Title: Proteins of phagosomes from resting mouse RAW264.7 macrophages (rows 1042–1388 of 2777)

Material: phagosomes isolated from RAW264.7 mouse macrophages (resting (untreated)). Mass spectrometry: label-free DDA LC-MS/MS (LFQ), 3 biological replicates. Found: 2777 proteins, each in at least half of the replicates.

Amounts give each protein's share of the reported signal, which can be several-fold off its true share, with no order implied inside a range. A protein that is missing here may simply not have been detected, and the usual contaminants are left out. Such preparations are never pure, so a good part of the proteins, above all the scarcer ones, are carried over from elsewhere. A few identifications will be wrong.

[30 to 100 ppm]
Aak1
Abcd4
Acat2
Actl6a
Adam8
Adam9
Adss1
Ahcy
Alox5ap
Ap1s1
Ap3b1
Ap3d1
Arf6
Arfgap2
Arhgap17
Arhgap25
Arhgdib
Arln
Atad1
Atad3a
Atic
Atp5if1
Atp5mf
Atp5mk
Aurka
Baz1b
Btf3
Bysl
Cad
Calu
Capza1
Cat
Cc2d1a
Ccdc22
Ccdc47
Ccdc93
Cdc20
Cdc42se1
Cdc42se2
Cdc5l
Cggbp1
Cisd1
Clcn3
Clec12a
Clec4a
Clic1
Clta
Cmya5
Coa3
Colgalt1
Copg1
Coro1b
Cpne1
Cpne3
Crebbp
Csk
Ctsb
Ctsf
Cux1
Cwc15
Cyp51a1
Cyrib
Ddx39a
Ddx39b
Ddx41
Ddx49
Degs1
Dhrs1
Dkc1
Dlat
Dlst
Dnajb4
Dnajc7
Dnajc9
Dock10
Dok1
Donson
Dpf2
Ecm1
Eef1b
Eif3g
Eif4e
Eif4enif1
Eif4g3
Eif6
Eloc
Emc1
Emc7
Emc8
Eps15l1
Erbin
Erh
Erp44
Esf1
Etfa
Evi2a
Evi2b
Exosc1
Farsa
Fdps
Fech
Fh
Fip1l1
Fkbp15
Fkbp5
FRRS1
Fth1
Fyb1
G6pdx
Ganab
Gapvd1
Gas7
Gatad2a
Git1
Git2
Gm2a
Gmps
Gpr84
Gsn
Gsto1
Gtf2f1
Gtf2f2
Gtpbp1
H1-1
H2az2/H2az1
Hdgf
Hic2
Hint1
Hk2
Hm13
Hnrnpc
Hnrnpll
Hras
Hrob
Hspb1
Idh3a
Idh3g
Igfbp2
Igsf6
Ilf2
Itga5
Itgav
Itpa
Kbtbd11
Kcnab2
Kif16b
Kif23
Kntc1
Lars1
Lat2
Leng1
Letm1
Lgmn
Limd1
Lpp
Lsg1
Lsm12
Lsm14a
Luc7l2
Ly9
Macir
Maml1
Map2k7
Mapkapk2
Marcksl1
Mbd3
Mcrip1
Mfsd12
Mfsd8
Milr1
Mkrn2
Mob1a/Mob1b
Morf4l2
Mprip
Mrps35
Mtap
Mtatp8
Mthfd1l
Mtss1
Myh14
Myo5a
Napg
Nat10
Nav1
Ncf4
Ncoa1
Ndufa10
Ndufa12
Ndufa9
Ndufb8
Ndufb9
Ndufv2
Nfam1
Nherf1
Niban2
Nop9
Notch2
Nsdhl
Nufip2
Nup62
Nup88
Nup93
Oat
Ociad1
Ogdh
Olfml3
Osbpl8
Pcmt1
Pdcd11
Pdha1
Pdhb
Peak1
Pfkl
Pfkp
Pik3ap1
Plaur
Plcg2
Plekha1
Plpp1
Pnn
Pno1
Polr2c
Polr2k
Pon3
Ppp1cb
Ppp1r12b
Ppp1r12c
Ppp1r9b
Prkar1a
Prpf19
Psmc6
Ptges3
Ptpn1
Ptpn22
Ptpn23
Ptpre
Ptprj
Q8C708, Transmembrane protein C16orf54 homolog
Rab5b
Racgap1
Raet1a/Raet1d/Raet1e/…
Rai14
Raly
Ramac
Rars1
Rbbp7
Rbm8a
Rbms2
Rfc1
Rftn1
Rgs1
Rnf25
Rpl18
Rpl37a
Rpl6
Rps12
RTRAF
Ruvbl1
Ruvbl2
Samhd1
Samm50
Sars1
Sbds
Sbf1
Sec23b
Sec61a1/Sec61a2
Sf3a3
Sh3bp2
Sh3pxd2b
Shkbp1
Siva1
Slc11a2
Slc12a7
Slc23a2
Slc25a12
Slc29a3
Slc4a2
Slc6a6
Slc7a5
Slk
Smarca4
Smarcc1
Smc1a
Smc3
Smc4
Smchd1
Snrnp200
Snrpe
Snx1
Snx12
Snx17
Spata13
Spats2
Spc24
Sptbn1
Srgap2
Srp54
Srpra
Srprb
Srsf2
St13
Stam2
Stard3nl
Stk10
Stk3
Stk38
Stub1
Swap70
Syne3
Tab1
Tagln
Taok3
Tcea1
Tgfbi
Them6
Timm50
Tk1
Tm9sf2
Tm9sf4
Tmem9b
Tmx1
Tmx3
Tollip
Top2b
Trmt112
Tsfm
Tsg101
Ttn
U2af2
Uba1
Ubxn6
Uck2
Uggt1
Uqcrb
Uso1
Vma22
Vmp1
Vps16
Vti1a
Wapl
Wdfy1
Wwp2
Ywhaq
Zfyve19
Zfyve21
Znf703
Znfx1